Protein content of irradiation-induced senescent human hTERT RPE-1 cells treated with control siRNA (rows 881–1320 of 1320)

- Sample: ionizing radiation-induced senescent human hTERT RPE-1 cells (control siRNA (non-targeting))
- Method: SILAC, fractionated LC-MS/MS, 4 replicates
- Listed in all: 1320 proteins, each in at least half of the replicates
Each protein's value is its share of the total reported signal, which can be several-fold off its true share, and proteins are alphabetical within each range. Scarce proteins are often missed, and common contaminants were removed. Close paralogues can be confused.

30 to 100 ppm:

- ABRACL
- ACBD3
- ADK
- AP1B1
- ARL1
- ATP6V0D1
- B2M
- BCOR
- CAMK2D
- CAPRIN1
- CBX3
- CFL2
- COPS2
- COPS3
- COPS8
- CRIP2
- DDT/DDTL
- DIABLO
- DNAJA1
- EDF1
- EHD2
- EIF3F
- EIF4A2
- EIF4B
- EMD
- FAT3
- FBLL1
- FKBP2
- FXR1
- GBP1
- GLRX
- HERC4
- HMGA2
- HNRNPUL1
- HP1BP3
- LAMC1
- LANCL1
- LIMS1/LIMS3
- MAP1LC3B/MAP1LC3B2/MAP1LC3A
- MBOAT7
- MYADM
- NHERF1
- NMT1
- P3H3
- PDCD6
- PDXK
- PGM2
- PLAT
- PPP3CA/PPP3CB
- PRKAR1A
- PRRC1
- PRXL2A
- REXO2
- SLIRP
- SNX12
- SRSF9
- SUGT1
- THRAP3
- TMX1
- TUBA4A
- TXNDC12
- YBX3/YBX2
- YKT6

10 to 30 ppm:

- ACOT9
- ADSS2
- AHNAK2
- AIFM1
- AKR7A2
- ALDH1B1
- AMPD2
- ANP32B
- AP1M1/AP1M2
- AP3M1/AP3M2
- APEH
- APOL2
- ARFGAP1
- ARHGAP18
- ASAH1
- ATAD3B/ATAD3C/ATAD3A
- ATP2B4
- ATP5IF1
- ATP5MF
- ATP5PF
- ATP6V1B2
- ATP6V1E1
- ATP6V1F
- BAX
- BID
- BLM
- BLVRA
- BLVRB
- BZW2
- C11orf68
- CAST
- CAT
- CCDC47
- CCDC80
- CCN2
- CD2AP
- CEP290
- CHCHD3
- CLN5
- COL4A2
- COPS5
- COPS7A
- COX5B
- CPNE1
- CSDE1
- CSNK2A3/CSNK2A1
- CSNK2B
- CSRP2
- CTBP2/CTBP1
- CTNNB1
- CTNND1
- CTPS1
- CYC1
- CYFIP1/CYFIP2
- DAB2
- DDX19B/DDX19A
- DDX6
- DHX15
- DLD
- DNAJC10
- DNM2/DNM3
- DSG2
- DYNC1LI2
- EEA1
- EFHD2/EFHD1
- EIF1/EIF1B
- EIF1AX/EIF1AY
- EIF3I
- EIF3K
- EIF3M
- EIF4G1
- EIF4G2
- EIF6
- ENAH
- EPS15L1
- ERAP1
- ESYT2
- FAM162A
- FAM3C
- FAM98A
- FARSA
- FAS
- FDPS
- FDXR
- FKBP4
- FLOT1
- FMC1/LUC7L2
- FTL
- G3BP1
- G3BP2
- GABARAP/GABARAPL1/GABARAPL2
- GATD3
- GBA1
- GDI1
- GIPC1/GIPC3
- GLG1
- GNA14/GNAQ/GNA11
- GOSR2
- GPX8
- HAGH
- HEBP2
- HEXA
- HGS
- HM13
- HNRNPAB
- HNRNPF
- HNRNPH2
- HNRNPUL2
- IARS2
- IDH3A
- ILK
- IPO7
- IRGQ
- ITGA11
- ITGA5
- ITPA
- IVD
- JPT1
- JUP
- KIAA0408
- KPNA4
- KPNA6/KPNA5/KPNA1
- LAMTOR1
- LOXHD1
- LRP1B
- LRRC47
- MACF1
- MAGED2
- MAP2K1
- MAP2K2
- MARCKSL1
- MAT2B
- MEAK7
- MMS19
- MOB1A/MOB1B
- MRC2
- MRPL12/SLC25A10
- MTAP
- MTCH2
- MXRA7
- MYCBP
- MYG1
- MYO6
- NAA15
- NDUFA4
- NDUFA8
- NDUFB10
- NDUFS1
- NDUFS3
- NDUFS5
- NIT2
- NOP58
- NPLOC4
- NT5C2
- NUDT21
- NUDT5
- OCIAD1
- OFD1
- OGDH/OGDHL
- OPTN
- PAIP1
- PAK2
- PALM2AKAP2
- PARVA
- PAWR
- PCYOX1
- PDCD5
- PDHA1
- PDHB
- PDLIM2
- PFDN5
- PGM1
- PGRMC1
- PITPNB
- PITRM1
- PKP2
- PNPO
- PON2
- PPIC
- PPP1CB
- PPP1R12A
- PPP1R7
- PRCP
- PRKACA/PRKACB
- PRKAR2A
- PSMB8
- PSMD14
- PSMD5
- PSMD9
- PTPA
- PTPN1
- PVR
- RAB10/RAB13
- RAB8A
- RABEP1
- RAI14
- RBM3
- RBM4
- RCN2
- RECQL
- RNPEP
- RO60
- RPE
- SACM1L
- SARNP
- SBDS
- SCAMP3
- SCFD1
- SDHA
- SEC14L2
- SERPINE2
- SF3A3
- SF3B2
- SF3B3
- SFXN1
- SGTA
- SH3GLB1
- SH3KBP1
- SLC25A1
- SLC25A24
- SNRNP70
- SNRPA1
- SNX1
- SOD2
- SPCS2
- SQOR
- SRP14
- SRP54
- SRP68
- SRPRB
- SRRM2
- STAT3
- STK25
- STT3B
- STX7
- SURF4
- SYNGR2
- TES
- TIAL1
- TIMM13
- TM9SF2
- TMED2
- TMEM43
- TMX3
- TOMM70
- TP53I3
- TRA2B
- TRAM1
- TRAPPC3
- TRIM23/ARL4C/ARL4A
- TRIM25
- TRIM28
- TRIOBP
- TRIP6
- U2AF2
- UAP1
- UBE2M
- UBQLN1/UBQLN4
- UFD1
- UQCRC2
- UQCRH/UQCRHL
- UQCRQ
- VAT1
- VDAC3
- VPS26A
- VPS4B/VPS4A
- XPO1
- YIPF5
- ZMPSTE24

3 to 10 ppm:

- ACP2
- AIP
- ANP32E
- ATP13A1
- ATXN10
- BCL2L13
- BCLAF1
- BLMH
- BPNT1
- CACYBP
- CAD
- CCAR2
- CFAP70
- COL18A1
- CPOX
- CYRIB
- DAZAP1
- DCTN4
- DDAH2
- DDX21
- DKC1
- DNAJB1
- DSP
- DUSP3
- EIF2B1
- ERGIC3
- FAHD1
- FAM120A
- FERMT2/FERMT1
- FHL3
- FKBP11
- FLII
- FUBP3
- GALE
- GBF1
- GCN1
- GLS
- GMPPB
- GOLT1B
- GPD2
- GSR
- HPRT1
- HSPG2
- KPNA3
- LAP3
- LEMD2
- LIMCH1
- LRRFIP1
- LSM1
- LUZP1
- LYPLA1
- MAGOHB/MAGOH
- MAGT1
- MAN2B1
- MAVS
- MCTS1
- METAP2
- MPST
- MRPL34
- NAMPT
- NDUFAB1
- NDUFB3
- NDUFV1
- NOMO2/NOMO1/NOMO3
- PABPC4
- PACSIN2
- PAPSS1
- PCNA
- PLAA
- PPCS
- PPIF
- PPP1R18
- PPP3R1
- PREP
- PRPF8
- PTGR1
- PUF60
- RAB3B
- RAPH1
- RBM43
- RBM8A
- SAFB/SAFB2
- SF3B1
- SGPL1
- SLC25A4
- SLK/STK10
- SRRT
- STAM/STAM2
- TNKS1BP1
- TOMM34
- TPP2
- TSN
- TTLL12
- U2AF1
- UBA6
- VTA1
- ZNF207

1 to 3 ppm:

- AP3D1
- CRK
- DRG1/DRG2
- IMPA1
- LONP1
- MIA3
- NHLRC2
- PCF11
- PPIH
- PRKAG1/PRKAG2

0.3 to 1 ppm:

- SPATA31H1